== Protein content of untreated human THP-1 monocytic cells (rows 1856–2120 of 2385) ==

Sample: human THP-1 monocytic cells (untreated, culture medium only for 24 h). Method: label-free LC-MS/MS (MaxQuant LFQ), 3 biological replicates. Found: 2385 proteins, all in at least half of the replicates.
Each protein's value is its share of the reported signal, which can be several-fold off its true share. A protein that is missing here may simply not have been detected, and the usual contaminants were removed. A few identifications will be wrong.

GAK (Cyclin-G-associated kinase) [O14976] — 29 ppm
TIMM50 (Mitochondrial import inner membrane translocase subunit TIM50) [Q3ZCQ8] — 29 ppm
BCCIP (BRCA2 and CDKN1A-interacting protein) [Q9P287] — 29 ppm
CTNNBL1 (Beta-catenin-like protein 1) [Q8WYA6] — 29 ppm
TBL3 (Transducin beta-like protein 3) [Q12788] — 29 ppm
CNOT3 (CCR4-NOT transcription complex subunit 3) [O75175] — 29 ppm
FLI1 (Friend leukemia integration 1 transcription factor) [Q01543] — 29 ppm
XAB2 (Pre-mRNA-splicing factor SYF1) [Q9HCS7] — 29 ppm
LSM14A (Protein LSM14 homolog A) [Q8ND56] — 29 ppm, seen in 2 of 3
GMPPB (Mannose-1-phosphate guanylyltransferase catalytic subunit beta) [Q9Y5P6] — 29 ppm
MPG (DNA-3-methyladenine glycosylase) [P29372] — 29 ppm, seen in 2 of 3
SBNO1/SBNO2 (Protein strawberry notch homolog 1) [A3KN83] — 28 ppm
OS9 (Protein OS-9) [Q13438] — 28 ppm
RPRD2 (Regulation of nuclear pre-mRNA domain-containing protein 2) [Q5VT52] — 28 ppm, seen in 2 of 3
GATD3 (Glutamine amidotransferase-like class 1 domain-containing protein 3, mitochondrial) [P0DPI2] — 28 ppm, seen in 2 of 3
ERO1A (ERO1-like protein alpha) [Q96HE7] — 28 ppm, seen in 2 of 3
TIGD1 (Tigger transposable element-derived protein 1) [Q96MW7] — 28 ppm, seen in 2 of 3
SF3B4 (Splicing factor 3B subunit 4) [Q15427] — 28 ppm, seen in 2 of 3
DAP3 (Small ribosomal subunit protein mS29) [P51398] — 28 ppm
MAD1L1 (Mitotic spindle assembly checkpoint protein MAD1) [Q9Y6D9] — 28 ppm
WDR91 (WD repeat-containing protein 91) [A4D1P6] — 28 ppm
POLR2C (DNA-directed RNA polymerase II subunit RPB3) [P19387] — 28 ppm
AZU1 (Azurocidin) [P20160] — 28 ppm
DENND4B (DENN domain-containing protein 4B) [O75064] — 28 ppm
AATF (Protein AATF) [Q9NY61] — 28 ppm
STING1 (Stimulator of interferon genes protein) [Q86WV6] — 28 ppm
MRPL23 (Large ribosomal subunit protein uL23m) [Q16540] — 28 ppm
VAV2 (Guanine nucleotide exchange factor VAV2) [P52735] — 28 ppm, seen in 2 of 3
GLYR1 (Cytokine-like nuclear factor N-PAC) [Q49A26] — 28 ppm
SCARB2 (Lysosome membrane protein 2) [Q14108] — 28 ppm, seen in 2 of 3
PDCD11 (Protein RRP5 homolog) [Q14690] — 28 ppm, seen in 2 of 3
STAG2 (Cohesin subunit SA-2) [Q8N3U4] — 28 ppm
BTK (Tyrosine-protein kinase BTK) [Q06187] — 28 ppm
MRPL41 (Large ribosomal subunit protein mL41) [Q8IXM3] — 28 ppm
CCDC43 (Coiled-coil domain-containing protein 43) [Q96MW1] — 28 ppm
CNOT9 (CCR4-NOT transcription complex subunit 9) [Q92600] — 28 ppm
CCDC47 (PAT complex subunit CCDC47) [Q96A33] — 28 ppm
MCCC1 (Methylcrotonoyl-CoA carboxylase subunit alpha, mitochondrial) [Q96RQ3] — 28 ppm
XPOT (Exportin-T) [O43592] — 28 ppm
SMAP1 (Stromal membrane-associated protein 1) [Q8IYB5] — 28 ppm
LZIC (Protein LZIC) [Q8WZA0] — 27 ppm
EIF4G3 (Eukaryotic translation initiation factor 4 gamma 3) [O43432] — 27 ppm
BRD3 (Bromodomain-containing protein 3) [Q15059] — 27 ppm
NUSAP1 (Nucleolar and spindle-associated protein 1) [Q9BXS6] — 27 ppm
YTHDF3 (YTH domain-containing family protein 3) [Q7Z739] — 27 ppm, seen in 2 of 3
RIC8A (Chaperone Ric-8A) [Q9NPQ8] — 27 ppm
APOOL (MICOS complex subunit MIC27) [Q6UXV4] — 27 ppm, seen in 2 of 3
GPKOW (G-patch domain and KOW motifs-containing protein) [Q92917] — 27 ppm, seen in 2 of 3
NDUFA9 (NADH dehydrogenase [ubiquinone] 1 alpha subcomplex subunit 9, mitochondrial) [Q16795] — 27 ppm
ABHD16A (Phosphatidylserine lipase ABHD16A) [O95870] — 27 ppm
TP53RK (EKC/KEOPS complex subunit TP53RK) [Q96S44] — 27 ppm
TERF2IP (Telomeric repeat-binding factor 2-interacting protein 1) [Q9NYB0] — 27 ppm
PYGB (Glycogen phosphorylase, brain form) [P11216] — 27 ppm
CLPB (Mitochondrial disaggregase) [Q9H078] — 27 ppm, seen in 2 of 3
STAU1 (Double-stranded RNA-binding protein Staufen homolog 1) [O95793] — 27 ppm
UTP14A (U3 small nucleolar RNA-associated protein 14 homolog A) [Q9BVJ6] — 27 ppm
NCOA5 (Nuclear receptor coactivator 5) [Q9HCD5] — 27 ppm
MAK16 (Protein MAK16 homolog) [Q9BXY0] — 27 ppm
SPTLC1 (Serine palmitoyltransferase 1) [O15269] — 27 ppm, seen in 2 of 3
DDX23 (Probable ATP-dependent RNA helicase DDX23) [Q9BUQ8] — 27 ppm, seen in 2 of 3
CD33 (Myeloid cell surface antigen CD33) [P20138] — 27 ppm
RANBP10 (Ran-binding protein 10) [Q6VN20] — 26 ppm
DDX51 (ATP-dependent RNA helicase DDX51) [Q8N8A6] — 26 ppm, seen in 2 of 3
DNAJC10 (DnaJ homolog subfamily C member 10) [Q8IXB1] — 26 ppm
ECPAS (Proteasome adapter and scaffold protein ECM29) [Q5VYK3] — 26 ppm
CPD (Carboxypeptidase D) [O75976] — 26 ppm
DDX47 (Probable ATP-dependent RNA helicase DDX47) [Q9H0S4] — 26 ppm, seen in 2 of 3
ADGRE5 (Adhesion G protein-coupled receptor E5) [P48960] — 26 ppm
LGALS8 (Galectin-8) [O00214] — 26 ppm
NFKB1 (Nuclear factor NF-kappa-B p105 subunit) [P19838] — 26 ppm
RAB21 (Ras-related protein Rab-21) [Q9UL25] — 26 ppm, seen in 2 of 3
MRPL19 (Large ribosomal subunit protein bL19m) [P49406] — 26 ppm
ADAM10 (Disintegrin and metalloproteinase domain-containing protein 10) [O14672] — 25 ppm, seen in 2 of 3
GLG1 (Golgi apparatus protein 1) [Q92896] — 25 ppm
STXBP3 (Syntaxin-binding protein 3) [O00186] — 25 ppm
ATP6V0A1 (V-type proton ATPase 116 kDa subunit a 1) [Q93050] — 25 ppm, seen in 2 of 3
HSPA14 (Heat shock 70 kDa protein 14) [Q0VDF9] — 25 ppm
SLC1A4 (Neutral amino acid transporter A) [P43007] — 25 ppm, seen in 2 of 3
HMGN5 (High mobility group nucleosome-binding domain-containing protein 5) [P82970] — 25 ppm
PIK3R1 (Phosphatidylinositol 3-kinase regulatory subunit alpha) [P27986] — 25 ppm
PLK1 (Serine/threonine-protein kinase PLK1) [P53350] — 25 ppm, seen in 2 of 3
TRMT2A (tRNA (uracil-5-)-methyltransferase homolog A) [Q8IZ69] — 25 ppm
CELF2 (CUGBP Elav-like family member 2) [O95319] — 25 ppm
ARFGAP3 (ADP-ribosylation factor GTPase-activating protein 3) [Q9NP61] — 25 ppm
MRPS22 (Small ribosomal subunit protein mS22) [P82650] — 25 ppm, seen in 2 of 3
SLC12A9 (Solute carrier family 12 member 9) [Q9BXP2] — 25 ppm
LILRB4 (Leukocyte immunoglobulin-like receptor subfamily B member 4) [Q8NHJ6] — 25 ppm
AGT (Angiotensinogen) [P01019] — 25 ppm, seen in 2 of 3
TOE1 (Target of EGR1 protein 1) [Q96GM8] — 25 ppm, seen in 2 of 3
RBM42 (RNA-binding protein 42) [Q9BTD8] — 25 ppm
PALM2AKAP2 (PALM2-AKAP2 fusion protein) [Q9Y2D5] — 24 ppm
QRICH1 (Transcriptional regulator QRICH1) [Q2TAL8] — 24 ppm
KDM4A (Lysine-specific demethylase 4A) [O75164] — 24 ppm
TRIM33 (E3 ubiquitin-protein ligase TRIM33) [Q9UPN9] — 24 ppm
COQ8A (Atypical kinase COQ8A, mitochondrial) [Q8NI60] — 24 ppm
DDX39A (ATP-dependent RNA helicase DDX39A) [O00148] — 24 ppm
TKFC (Triokinase/FMN cyclase) [Q3LXA3] — 24 ppm
CMAS (N-acylneuraminate cytidylyltransferase) [Q8NFW8] — 24 ppm
VPS29 (Vacuolar protein sorting-associated protein 29) [Q9UBQ0] — 24 ppm, seen in 2 of 3
CTSC (Dipeptidyl peptidase 1) [P53634] — 24 ppm, seen in 2 of 3
CC2D1B (Coiled-coil and C2 domain-containing protein 1B) [Q5T0F9] — 24 ppm, seen in 2 of 3
LAT2 (Linker for activation of T-cells family member 2) [Q9GZY6] — 24 ppm
NGLY1 (Peptide-N(4)-(N-acetyl-beta-glucosaminyl)asparagine amidase) [Q96IV0] — 24 ppm
S100P (Protein S100-P) [P25815] — 24 ppm
RDH11 (Retinol dehydrogenase 11) [Q8TC12] — 24 ppm
EXOSC3 (Exosome complex component RRP40) [Q9NQT5] — 24 ppm, seen in 2 of 3
DUS3L (tRNA-dihydrouridine(47) synthase [NAD(P)(+)]-like) [Q96G46] — 24 ppm
TAF4 (Transcription initiation factor TFIID subunit 4) [O00268] — 24 ppm, seen in 2 of 3
DDX54 (ATP-dependent RNA helicase DDX54) [Q8TDD1] — 24 ppm, seen in 2 of 3
NAPG (Gamma-soluble NSF attachment protein) [Q99747] — 24 ppm
OAS3 (2'-5'-oligoadenylate synthase 3) [Q9Y6K5] — 24 ppm
RING1 (E3 ubiquitin-protein ligase RING1) [Q06587] — 23 ppm, seen in 2 of 3
KYAT3 (Kynurenine--oxoglutarate transaminase 3) [Q6YP21] — 23 ppm
PPP1R9B (Neurabin-2) [Q96SB3] — 23 ppm, seen in 2 of 3
HNRNPLL (Heterogeneous nuclear ribonucleoprotein L-like) [Q8WVV9] — 23 ppm
EML2 (Echinoderm microtubule-associated protein-like 2) [O95834] — 23 ppm
MAPKAPK3/MAPKAPK2 (MAP kinase-activated protein kinase 3) [Q16644] — 23 ppm, seen in 2 of 3
RAE1 (mRNA export factor RAE1) [P78406] — 23 ppm, seen in 2 of 3
PAPOLA (Poly(A) polymerase alpha) [P51003] — 23 ppm
RFT1 (Man(5)GlcNAc(2)-PP-dolichol translocation protein RFT1) [Q96AA3] — 23 ppm, seen in 2 of 3
SCFD1 (Sec1 family domain-containing protein 1) [Q8WVM8] — 23 ppm
MTX1 (Metaxin-1) [Q13505] — 23 ppm
ACAA1 (3-ketoacyl-CoA thiolase, peroxisomal) [P09110] — 23 ppm
FNTA (Protein farnesyltransferase/geranylgeranyltransferase type-1 subunit alpha) [P49354] — 23 ppm
GPHN (Gephyrin) [Q9NQX3] — 23 ppm
CDC20 (Cell division cycle protein 20 homolog) [Q12834] — 23 ppm, seen in 2 of 3
ANO6 (Anoctamin-6) [Q4KMQ2] — 23 ppm
GLB1 (Beta-galactosidase) [P16278] — 23 ppm, seen in 2 of 3
EIF2B3 (Translation initiation factor eIF2B subunit gamma) [Q9NR50] — 23 ppm
EXOSC4 (Exosome complex component RRP41) [Q9NPD3] — 23 ppm
C1orf52 (UPF0690 protein C1orf52) [Q8N6N3] — 23 ppm
WDR18 (WD repeat-containing protein 18) [Q9BV38] — 23 ppm, seen in 2 of 3
TFAM (Transcription factor A, mitochondrial) [Q00059] — 23 ppm, seen in 2 of 3
UCK2 (Uridine-cytidine kinase 2) [Q9BZX2] — 23 ppm
MRPS7 (Small ribosomal subunit protein uS7m) [Q9Y2R9] — 23 ppm, seen in 2 of 3
HDHD5 (Haloacid dehalogenase-like hydrolase domain-containing 5) [Q9BXW7] — 23 ppm
WTAP (Pre-mRNA-splicing regulator WTAP) [Q15007] — 23 ppm, seen in 2 of 3
CFAP20 (Cilia- and flagella-associated protein 20) [Q9Y6A4] — 23 ppm, seen in 2 of 3
PTRHD1 (Putative peptidyl-tRNA hydrolase PTRHD1) [Q6GMV3] — 23 ppm
PCYOX1L (Prenylcysteine oxidase 1-like) [Q8NBM8] — 23 ppm, seen in 2 of 3
UBQLN2 (Ubiquilin-2) [Q9UHD9] — 23 ppm
GTF3C5 (General transcription factor 3C polypeptide 5) [Q9Y5Q8] — 23 ppm
RRP15 (RRP15-like protein) [Q9Y3B9] — 23 ppm, seen in 2 of 3
TMX3 (Protein disulfide-isomerase TMX3) [Q96JJ7] — 23 ppm, seen in 2 of 3
TBCC (Tubulin-specific chaperone C) [Q15814] — 22 ppm, seen in 2 of 3
IL16 (Pro-interleukin-16) [Q14005] — 22 ppm
VPS26A (Vacuolar protein sorting-associated protein 26A) [O75436] — 22 ppm, seen in 2 of 3
SAMM50 (Sorting and assembly machinery component 50 homolog) [Q9Y512] — 22 ppm
TRAPPC5 (Trafficking protein particle complex subunit 5) [Q8IUR0] — 22 ppm
GALT (Galactose-1-phosphate uridylyltransferase) [P07902] — 22 ppm
ATP6AP2 (Renin receptor) [O75787] — 22 ppm
TLE3 (Transducin-like enhancer protein 3) [Q04726] — 22 ppm, seen in 2 of 3
SAR1A (Small COPII coat GTPase SAR1A) [Q9NR31] — 22 ppm, seen in 2 of 3
GLMN (Glomulin) [Q92990] — 22 ppm
ZCCHC8 (Zinc finger CCHC domain-containing protein 8) [Q6NZY4] — 22 ppm
TRAPPC11 (Trafficking protein particle complex subunit 11) [Q7Z392] — 22 ppm
PSMD10 (26S proteasome non-ATPase regulatory subunit 10) [O75832] — 22 ppm, seen in 2 of 3
TSNAX (Translin-associated protein X) [Q99598] — 22 ppm, seen in 2 of 3
LEO1 (RNA polymerase-associated protein LEO1) [Q8WVC0] — 22 ppm, seen in 2 of 3
GIT1 (ARF GTPase-activating protein GIT1) [Q9Y2X7] — 22 ppm
HNMT (Histamine N-methyltransferase) [P50135] — 22 ppm
TEX264 (Testis-expressed protein 264) [Q9Y6I9] — 22 ppm, seen in 2 of 3
LRRC40 (Leucine-rich repeat-containing protein 40) [Q9H9A6] — 22 ppm, seen in 2 of 3
WDR5 (WD repeat-containing protein 5) [P61964] — 22 ppm, seen in 2 of 3
TUBGCP3 (Gamma-tubulin complex component 3) [Q96CW5] — 22 ppm
EIF4E2 (Eukaryotic translation initiation factor 4E type 2) [O60573] — 22 ppm
NOP9 (Nucleolar protein 9) [Q86U38] — 22 ppm
AMPD2 (AMP deaminase 2) [Q01433] — 22 ppm
PRP4K (Serine/threonine-protein kinase PRP4 homolog) [Q13523] — 22 ppm, seen in 2 of 3
PIGS (GPI-anchor transamidase component PIGS) [Q96S52] — 21 ppm, seen in 2 of 3
PEX19 (Peroxisomal biogenesis factor 19) [P40855] — 21 ppm, seen in 2 of 3
LYST (Lysosomal-trafficking regulator) [Q99698] — 21 ppm
MRPS34 (Small ribosomal subunit protein mS34) [P82930] — 21 ppm, seen in 2 of 3
CHAF1B (Chromatin assembly factor 1 subunit B) [Q13112] — 21 ppm
CARHSP1 (Calcium-regulated heat-stable protein 1) [Q9Y2V2] — 21 ppm, seen in 2 of 3
GALNT2 (Polypeptide N-acetylgalactosaminyltransferase 2) [Q10471] — 21 ppm, seen in 2 of 3
AP2A2 (AP-2 complex subunit alpha-2) [O94973] — 21 ppm
ABCF3 (ATP-binding cassette sub-family F member 3) [Q9NUQ8] — 21 ppm
UBE2Q1 (Ubiquitin-conjugating enzyme E2 Q1) [Q7Z7E8] — 21 ppm
GUK1 (Guanylate kinase) [Q16774] — 21 ppm
PGM3 (Phosphoacetylglucosamine mutase) [O95394] — 21 ppm, seen in 2 of 3
BAG2 (BAG family molecular chaperone regulator 2) [O95816] — 21 ppm, seen in 2 of 3
CLPTM1 (Putative lipid scramblase CLPTM1) [O96005] — 21 ppm, seen in 2 of 3
SEC24D (Protein transport protein Sec24D) [O94855] — 21 ppm
PIN1 (Peptidyl-prolyl cis-trans isomerase NIMA-interacting 1) [Q13526] — 21 ppm, seen in 2 of 3
UBXN4 (UBX domain-containing protein 4) [Q92575] — 21 ppm
SIN3A (Paired amphipathic helix protein Sin3a) [Q96ST3] — 21 ppm
CEBPZ (CCAAT/enhancer-binding protein zeta) [Q03701] — 21 ppm
TAB1 (TGF-beta-activated kinase 1 and MAP3K7-binding protein 1) [Q15750] — 21 ppm
SMIM20 (Small integral membrane protein 20) [Q8N5G0] — 21 ppm
NDUFV1 (NADH dehydrogenase [ubiquinone] flavoprotein 1, mitochondrial) [P49821] — 21 ppm, seen in 2 of 3
PELP1 (Proline-, glutamic acid- and leucine-rich protein 1) [Q8IZL8] — 21 ppm
EDEM3 (ER degradation-enhancing alpha-mannosidase-like protein 3) [Q9BZQ6] — 21 ppm
SEPTIN8 (Septin-8) [Q92599] — 21 ppm
BUD31 (Protein BUD31 homolog) [P41223] — 20 ppm
SCLY (Selenocysteine lyase) [Q96I15] — 20 ppm, seen in 2 of 3
NIF3L1 (NIF3-like protein 1) [Q9GZT8] — 20 ppm
EIF4EBP1 (Eukaryotic translation initiation factor 4E-binding protein 1) [Q13541] — 20 ppm
ABRAXAS2 (BRISC complex subunit Abraxas 2) [Q15018] — 20 ppm
NUP43 (Nucleoporin Nup43) [Q8NFH3] — 20 ppm, seen in 2 of 3
MRPL43 (Large ribosomal subunit protein mL43) [Q8N983] — 20 ppm, seen in 2 of 3
RHOT2 (Mitochondrial Rho GTPase 2) [Q8IXI1] — 20 ppm
PIK3CD (Phosphatidylinositol 4,5-bisphosphate 3-kinase catalytic subunit delta isoform) [O00329] — 20 ppm
METAP1 (Methionine aminopeptidase 1) [P53582] — 20 ppm
VBP1 (Prefoldin subunit 3) [P61758] — 20 ppm, seen in 2 of 3
NBN (Nibrin) [O60934] — 20 ppm
GRN (Progranulin) [P28799] — 20 ppm
ALDH1L1 (Cytosolic 10-formyltetrahydrofolate dehydrogenase) [O75891] — 20 ppm, seen in 2 of 3
DHODH (Dihydroorotate dehydrogenase (quinone), mitochondrial) [Q02127] — 20 ppm, seen in 2 of 3
ATP6AP1 (V-type proton ATPase subunit S1) [Q15904] — 20 ppm, seen in 2 of 3
ASH2L (Set1/Ash2 histone methyltransferase complex subunit ASH2) [Q9UBL3] — 20 ppm
BMP2K (BMP-2-inducible protein kinase) [Q9NSY1] — 20 ppm
UBL4A (Ubiquitin-like protein 4A) [P11441] — 20 ppm
GOLGA2 (Golgin subfamily A member 2) [Q08379] — 20 ppm, seen in 2 of 3
MGAT2 (Alpha-1,6-mannosyl-glycoprotein 2-beta-N-acetylglucosaminyltransferase) [Q10469] — 20 ppm
NUDT1 (Oxidized purine nucleoside triphosphate hydrolase) [P36639] — 19 ppm, seen in 2 of 3
TRIP6 (Thyroid receptor-interacting protein 6) [Q15654] — 19 ppm
ZC3H18 (Zinc finger CCCH domain-containing protein 18) [Q86VM9] — 19 ppm, seen in 2 of 3
FLOT2 (Flotillin-2) [Q14254] — 19 ppm, seen in 2 of 3
RMDN1 (Regulator of microtubule dynamics protein 1) [Q96DB5] — 19 ppm, seen in 2 of 3
CDKN2AIPNL (CDKN2AIP N-terminal-like protein) [Q96HQ2] — 19 ppm
TBL2 (Transducin beta-like protein 2) [Q9Y4P3] — 19 ppm, seen in 2 of 3
ARHGAP15 (Rho GTPase-activating protein 15) [Q53QZ3] — 19 ppm, seen in 2 of 3
NADK2 (NAD kinase 2, mitochondrial) [Q4G0N4] — 19 ppm
TCIRG1 (V-type proton ATPase 116 kDa subunit a 3) [Q13488] — 19 ppm, seen in 2 of 3
SMNDC1 (Survival of motor neuron-related-splicing factor 30) [O75940] — 19 ppm, seen in 2 of 3
CREB1 (Cyclic AMP-responsive element-binding protein 1) [P16220] — 19 ppm, seen in 2 of 3
GTPBP1 (GTP-binding protein 1) [O00178] — 19 ppm, seen in 2 of 3
USP8 (Ubiquitin carboxyl-terminal hydrolase 8) [P40818] — 19 ppm, seen in 2 of 3
EMC2 (ER membrane protein complex subunit 2) [Q15006] — 19 ppm, seen in 2 of 3
RASGRP2 (RAS guanyl-releasing protein 2) [Q7LDG7] — 19 ppm
NAA10 (N-alpha-acetyltransferase 10) [P41227] — 19 ppm, seen in 2 of 3
CLUH (Clustered mitochondria protein homolog) [O75153] — 19 ppm, seen in 2 of 3
SLC27A3 (Long-chain fatty acid transport protein 3) [Q5K4L6] — 19 ppm
OTUD6B (Deubiquitinase OTUD6B) [Q8N6M0] — 19 ppm, seen in 2 of 3
EXOSC7 (Exosome complex component RRP42) [Q15024] — 19 ppm, seen in 2 of 3
NCF1C/NCF1/NCF1B (Putative neutrophil cytosol factor 1C) [A8MVU1] — 19 ppm
MEPCE (7SK snRNA methylphosphate capping enzyme) [Q7L2J0] — 18 ppm
EXOC4 (Exocyst complex component 4) [Q96A65] — 18 ppm
SPCS3 (Signal peptidase complex subunit 3) [P61009] — 18 ppm, seen in 2 of 3
IPO8 (Importin-8) [O15397] — 18 ppm
PGM1 (Phosphoglucomutase-1) [P36871] — 18 ppm
HOMER3 (Homer protein homolog 3) [Q9NSC5] — 18 ppm, seen in 2 of 3
CAMK1 (Calcium/calmodulin-dependent protein kinase type 1) [Q14012] — 18 ppm
EHHADH (Peroxisomal bifunctional enzyme) [Q08426] — 18 ppm
PIGK (GPI-anchor transamidase) [Q92643] — 18 ppm, seen in 2 of 3
RFC3 (Replication factor C subunit 3) [P40938] — 18 ppm
UBE4A (Ubiquitin conjugation factor E4 A) [Q14139] — 18 ppm
PRPS1/PRPS1L1 (Ribose-phosphate pyrophosphokinase 1) [P60891] — 18 ppm
CDK5 (Cyclin-dependent kinase 5) [Q00535] — 18 ppm, seen in 2 of 3
EGLN1/EGLN3 (Egl nine homolog 1) [Q9GZT9] — 18 ppm, seen in 2 of 3
PUS7 (Pseudouridylate synthase 7 homolog) [Q96PZ0] — 18 ppm, seen in 2 of 3
AK4 (Adenylate kinase 4, mitochondrial) [P27144] — 18 ppm
FKBP15 (FK506-binding protein 15) [Q5T1M5] — 18 ppm, seen in 2 of 3
EML4 (Echinoderm microtubule-associated protein-like 4) [Q9HC35] — 18 ppm
VRK3 (Serine/threonine-protein kinase VRK3) [Q8IV63] — 18 ppm
RAB5B (Ras-related protein Rab-5B) [P61020] — 18 ppm, seen in 2 of 3
PPIL4 (Peptidyl-prolyl cis-trans isomerase-like 4) [Q8WUA2] — 18 ppm, seen in 2 of 3
GPX4 (Phospholipid hydroperoxide glutathione peroxidase GPX4) [P36969] — 18 ppm, seen in 2 of 3
CYBB (NADPH oxidase 2) [P04839] — 18 ppm, seen in 2 of 3
MIX23 (Protein MIX23) [Q4VC31] — 18 ppm, seen in 2 of 3
CPOX (Oxygen-dependent coproporphyrinogen-III oxidase, mitochondrial) [P36551] — 18 ppm, seen in 2 of 3
PAPSS1 (Bifunctional 3'-phosphoadenosine 5'-phosphosulfate synthase 1) [O43252] — 18 ppm
POLR2M (DNA-directed RNA polymerase II subunit GRINL1A, isoforms 4/5) [Q6EEV4] — 18 ppm
RBM26 (RNA-binding protein 26) [Q5T8P6] — 17 ppm